PGS1 (CDP-diacylglycerol--glycerol-3-phosphate 3-phosphatidyltransferase), Drosophila melanogaster [Q8SYL0]

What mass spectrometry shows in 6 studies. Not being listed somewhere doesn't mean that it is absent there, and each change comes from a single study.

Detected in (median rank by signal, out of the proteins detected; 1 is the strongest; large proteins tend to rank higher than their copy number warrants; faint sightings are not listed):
testis  rank 2200 of 5700 (1 study)
head  rank 3900 of 6200 (2 studies, 3300 to 4600)
prepupa  rank 4500 of 6900 (1 study)

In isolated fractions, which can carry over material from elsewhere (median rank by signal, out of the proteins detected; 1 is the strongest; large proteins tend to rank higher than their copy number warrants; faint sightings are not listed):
S2 cells, lipid droplets  rank 480 of 4100 (1 study)

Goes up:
P. entomophila infection (16 h) vs uninfected [dissected guts of adult female Drosophila melanogaster]: 2.4× (n=5)